**Pebp4, Phosphatidylethanolamine-binding protein 4, Mus musculus**

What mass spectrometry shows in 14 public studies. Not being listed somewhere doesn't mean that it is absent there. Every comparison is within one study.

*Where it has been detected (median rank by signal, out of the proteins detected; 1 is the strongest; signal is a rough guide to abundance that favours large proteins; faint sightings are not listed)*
- sperm	no. 320 of 4200 (3 studies, 120 to 750)
- testis	no. 1500 of 5200 (5 studies, 640 to 2500)
- round spermatids	no. 2200 of 6100 (2 studies, 910 to 3500)
- epididymal white adipose tissue	no. 3900 of 5900 (2 studies, 3100 to 4700)

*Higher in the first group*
- sorted male germ cells from mouse testis | early diplotene vs late pachytene spermatocytes | 1.5-fold (n=3)

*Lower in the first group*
- sperm from the cauda epididymis of 8-week-old male mice | Tmem232 knockout vs wild type | 2.6-fold (n=3)
- testes of adult mice | Mov10l1 conditional knockout vs littermate control | 3.5-fold (n=5)
- testis of six-week-old male C57 mice | NHWD870 (4 mg/kg, 3 weeks) vs untreated | 1.7-fold (n=3)